Title: Cell division control protein 48 homolog D (ZEAMMB73_Zm00001d048409) in Zea mays [A0A1D6PJZ1]

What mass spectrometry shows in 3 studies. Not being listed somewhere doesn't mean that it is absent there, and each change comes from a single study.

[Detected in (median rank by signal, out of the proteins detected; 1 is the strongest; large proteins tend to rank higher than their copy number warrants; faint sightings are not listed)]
• embryo — rank 570 of 1700 (1 study)
• callus — rank 860 of 1400 (1 study)
• leaf — rank 990 of 1700 (1 study)
• root — rank 1400 of 2200 (1 study)

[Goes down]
• callus induced from immature embryo (one month) vs immature embryo — callus induced in culture from immature zygotic embryos of maize Tuxpeño VS-535 vs immature zygotic embryos of maize Tuxpeño VS-535 — 1.6-fold (n=3)